# Protein content of post-mortem human cerebral cortex from a healthy control donor [1-233 of 3741]

Cerebral cortex was collected after death from an adult who died of unrelated causes. It served as the reference brain in a study of mucolipidosis type IV, an inherited disorder in which the lysosomal channel TRPML1 is lost, causing developmental delay and neurodegeneration. Proteins were extracted in detergent, digested with trypsin and quantified by label-free mass spectrometry.

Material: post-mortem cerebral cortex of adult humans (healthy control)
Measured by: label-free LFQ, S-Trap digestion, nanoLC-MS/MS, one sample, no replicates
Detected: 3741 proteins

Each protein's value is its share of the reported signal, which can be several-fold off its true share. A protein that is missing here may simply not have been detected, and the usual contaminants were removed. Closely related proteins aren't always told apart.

DPYSL2 [Q16555]: 22000 ppm
SPTAN1 [Q13813]: 19000 ppm
PLP1 [P60201]: 17000 ppm
GAPDH [P04406]: 16000 ppm
SPTBN1 [Q01082]: 15000 ppm
ATP5F1B [P06576]: 14000 ppm
CKB [P12277]: 14000 ppm
PEBP1 [P30086]: 12000 ppm
ATP5F1A [P25705]: 10000 ppm
STXBP1 [P61764]: 9900 ppm
BASP1 [P80723]: 9400 ppm
ALDOA [P04075]: 9300 ppm
CNP [P09543]: 9200 ppm
SYN1 [P17600]: 8400 ppm
NEFM [P07197]: 7800 ppm
MBP [P02686]: 7800 ppm
PKM [P14618]: 7600 ppm
CLTC [Q00610]: 7400 ppm
ACO2 [Q99798]: 6700 ppm
MAP1B [P46821]: 6600 ppm
NEFL [P07196]: 6500 ppm
GAP43 [P17677]: 6400 ppm
HK1 [P19367]: 6300 ppm
MAP2 [P11137]: 6300 ppm
ENO2 [P09104]: 5800 ppm
DYNC1H1 [Q14204]: 5700 ppm
ENO1 [P06733]: 5700 ppm
NSF [P46459]: 5500 ppm
UCHL1 [P09936]: 5200 ppm
GNAO1 [P09471]: 5100 ppm
LDHA [P00338]: 5100 ppm
MDH2 [P40926]: 4400 ppm
HSPD1 [P10809]: 4400 ppm
ATP1B1 [P05026]: 4400 ppm
INA [Q16352]: 4300 ppm
NCAM1 [P13591]: 4200 ppm
GPI [P06744]: 4200 ppm
ATP1A2 [P50993]: 4100 ppm
TPI1 [P60174]: 4000 ppm
ATP1A3 [P13637]: 3900 ppm
PLEC [Q15149]: 3900 ppm
CALM3/CALM2/CALM1 [P0DP25]: 3800 ppm
STX1B [P61266]: 3700 ppm
GPM6A [P51674]: 3700 ppm
ALDOC [P09972]: 3600 ppm
MAP1A [P78559]: 3500 ppm
HSPA8 [P11142]: 3500 ppm
SNAP25 [P60880]: 3500 ppm
YWHAZ [P63104]: 3500 ppm
ATP6V1A [P38606]: 3500 ppm
CNTN1 [Q12860]: 3400 ppm
ATP1A1 [P05023]: 3400 ppm
LDHB [P07195]: 3300 ppm
YWHAE [P62258]: 3300 ppm
ANXA6 [P08133]: 3200 ppm
COX6A1 [P12074]: 3200 ppm
MAPT [P10636]: 3100 ppm
EPB41L3 [Q9Y2J2]: 3100 ppm
GOT1 [P17174]: 3100 ppm
VSNL1 [P62760]: 3000 ppm
SLC1A2 [P43004]: 2900 ppm
SYT1 [P21579]: 2900 ppm
CAMK2A [Q9UQM7]: 2900 ppm
SYN2 [Q92777]: 2800 ppm
GOT2 [P00505]: 2800 ppm
HBA1 [P69905]: 2700 ppm
PGK1 [P00558]: 2700 ppm
ANK2 [Q01484]: 2600 ppm
SIRPA/SIRPB1 [P78324]: 2600 ppm
PRDX1 [Q06830]: 2600 ppm
TNR [Q92752]: 2600 ppm
GDI1 [P31150]: 2500 ppm
PACSIN1 [Q9BY11]: 2400 ppm
SYP [P08247]: 2400 ppm
COX4I1 [P13073]: 2400 ppm
STX1A [Q16623]: 2400 ppm
TUBA4A [P68366]: 2400 ppm
H3-3A/H3C15/H3-4/… [P84243]: 2400 ppm
HSP90AA1 [P07900]: 2300 ppm
ATP6V1B2 [P21281]: 2300 ppm
DDAH1 [O94760]: 2300 ppm
TPPP [O94811]: 2200 ppm
HSP90AB1 [P08238]: 2200 ppm
NDUFS1 [P28331]: 2200 ppm
NFASC [O94856]: 2200 ppm
THY1 [P04216]: 2200 ppm
PRDX2 [P32119]: 2200 ppm
PGAM1 [P18669]: 2200 ppm
DNM1 [Q05193]: 2200 ppm
CS [O75390]: 2100 ppm
PRDX6 [P30041]: 2100 ppm
ATP6V0A1 [Q93050]: 2100 ppm
ARHGDIA [P52565]: 2000 ppm
VDAC1 [P21796]: 2000 ppm
GLUL [P15104]: 2000 ppm
HSPA9 [P38646]: 2000 ppm
UQCRC1 [P31930]: 1900 ppm
ATP5F1C [P36542]: 1900 ppm
IDH2 [P48735]: 1900 ppm
CRYAB [P02511]: 1900 ppm
MDH1 [P40925]: 1800 ppm
TUFM [P49411]: 1800 ppm
IDH3A [P50213]: 1800 ppm
QDPR [P09417]: 1800 ppm
FTH1 [P02794]: 1800 ppm
IGSF8 [Q969P0]: 1800 ppm
FSCN1 [Q16658]: 1700 ppm
NNT [Q13423]: 1700 ppm
CKMT1A [P12532]: 1700 ppm
AP2B1 [P63010]: 1700 ppm
PPIA [P62937]: 1700 ppm
SNCA [P37840]: 1700 ppm
RTN4 [Q9NQC3]: 1700 ppm
NEFH [P12036]: 1600 ppm
SEPTIN7 [Q16181]: 1600 ppm
ATP5PO [P48047]: 1600 ppm
CANX [P27824]: 1600 ppm
GDA [Q9Y2T3]: 1600 ppm
H4C1 [P62805]: 1600 ppm
SLC25A4 [P12235]: 1600 ppm
BSN [Q9UPA5]: 1600 ppm
ALDH6A1 [Q02252]: 1600 ppm
CFL1 [P23528]: 1600 ppm
CISD1 [Q9NZ45]: 1600 ppm
HSPE1 [P61604]: 1500 ppm
EPB41L1 [Q9H4G0]: 1500 ppm
CRYM [Q14894]: 1500 ppm
ADD2 [P35612]: 1500 ppm
TKT [P29401]: 1500 ppm
ALDH2 [P05091]: 1500 ppm
RTN1 [Q16799]: 1500 ppm
SLC25A3 [Q00325]: 1400 ppm
MT-CO2 [P00403]: 1400 ppm
IMMT [Q16891]: 1400 ppm
AMPH [P49418]: 1400 ppm
ADD1 [P35611]: 1400 ppm
VCAN [P13611]: 1400 ppm
VCP [P55072]: 1400 ppm
OPA1 [O60313]: 1400 ppm
YWHAG [P61981]: 1400 ppm
PFKP [Q01813]: 1400 ppm
RPS27A/UBA52/UBB/… [P62979]: 1400 ppm
SPTBN2 [O15020]: 1400 ppm
CRMP1 [Q14194]: 1400 ppm
PARK7 [Q99497]: 1400 ppm
CNDP2 [Q96KP4]: 1400 ppm
COX5B [P10606]: 1400 ppm
HSP90B1 [P14625]: 1400 ppm
MARCKS [P29966]: 1300 ppm
SV2A [Q7L0J3]: 1300 ppm
ATP5PB [P24539]: 1300 ppm
PPP2R1A [P30153]: 1300 ppm
VDAC2 [P45880]: 1300 ppm
ACTN1 [P12814]: 1300 ppm
TUBB4A [P04350]: 1300 ppm
MOG [Q16653]: 1300 ppm
PDHA1 [P08559]: 1300 ppm
ATP6V1E1 [P36543]: 1300 ppm
GLUD1 [P00367]: 1300 ppm
SUCLA2 [Q9P2R7]: 1200 ppm
AP2A1 [O95782]: 1200 ppm
MAP6 [Q96JE9]: 1200 ppm
CYCS [P99999]: 1200 ppm
UQCRC2 [P22695]: 1200 ppm
ACAT1 [P24752]: 1200 ppm
MYO5A [Q9Y4I1]: 1200 ppm
AARS1 [P49588]: 1200 ppm
ATP5PD [O75947]: 1200 ppm
SYNJ1 [O43426]: 1200 ppm
NPEPPS [P55786]: 1200 ppm
CAND1 [Q86VP6]: 1200 ppm
GFAP [P14136]: 1200 ppm
GLS [O94925]: 1200 ppm
UQCRFS1/UQCRFS1P1 [P47985]: 1200 ppm
SH3GL2 [Q99962]: 1100 ppm
ATP2B2 [Q01814]: 1100 ppm
LGALS1 [P09382]: 1100 ppm
ABAT [P80404]: 1100 ppm
GSTP1 [P09211]: 1100 ppm
HNRNPA2B1 [P22626]: 1100 ppm
RTN3 [O95197]: 1100 ppm
NPTN [Q9Y639]: 1100 ppm
SEPTIN3 [Q9UH03]: 1100 ppm
SLC25A5 [P05141]: 1100 ppm
PLCB1 [Q9NQ66]: 1100 ppm
RPS25 [P62851]: 1100 ppm
UBA1 [P22314]: 1100 ppm
ATP2A2 [P16615]: 1100 ppm
CCT8 [P50990]: 1100 ppm
DLD [P09622]: 1000 ppm
NDUFV1 [P49821]: 1000 ppm
ATP6V0D1 [P61421]: 1000 ppm
HSPA12A [O43301]: 1000 ppm
DPYSL3 [Q14195]: 1000 ppm
FASN [P49327]: 1000 ppm
YWHAH [Q04917]: 1000 ppm
PRDX5 [P30044]: 1000 ppm
SDHA [P31040]: 1000 ppm
EEF2 [P13639]: 1000 ppm
HSPA5 [P11021]: 990 ppm
CBR1 [P16152]: 990 ppm
TAGLN3 [Q9UI15]: 990 ppm
PYGB [P11216]: 980 ppm
NRCAM [Q92823]: 970 ppm
PHB2 [Q99623]: 960 ppm
PHB1 [P35232]: 960 ppm
NAPB [Q9H115]: 940 ppm
VIM [P08670]: 940 ppm
NDUFS2 [O75306]: 940 ppm
AQP4 [P55087]: 930 ppm
SLC39A10 [Q9ULF5]: 930 ppm
OXCT1 [P55809]: 930 ppm
HSPA1B/HSPA1A [P0DMV9]: 920 ppm
ATP6V1H [Q9UI12]: 920 ppm
CALR [P27797]: 910 ppm
SCRN1 [Q12765]: 900 ppm
SLC3A2 [P08195]: 900 ppm
WDR7 [Q9Y4E6]: 880 ppm
STIP1 [P31948]: 880 ppm
GATD3 [P0DPI2]: 880 ppm
DPYSL5 [Q9BPU6]: 870 ppm
PFKM [P08237]: 870 ppm
ACTN4 [O43707]: 870 ppm
TMSB4X [P62328]: 850 ppm
SOD2 [P04179]: 850 ppm
CEND1 [Q8N111]: 850 ppm
SEPTIN5 [Q99719]: 850 ppm
IDH3B [O43837]: 850 ppm
L1CAM [P32004]: 850 ppm
MRPL27 [Q9P0M9]: 840 ppm
RAB3A [P20336]: 820 ppm
AKAP12 [Q02952]: 810 ppm
MAPK1 [P28482]: 810 ppm

The most abundant proteins include myelin components (proteolipid protein, myelin basic protein and CNPase) alongside neuronal markers such as neurofilaments, MAP2, GAP43 and SNAP25, which fits a sample containing both grey and white matter. Glycolytic enzymes and ATP synthase subunits reflect the brain's high energy use. Values are each protein's share of total measured intensity, not absolute amounts, and all come from one donor.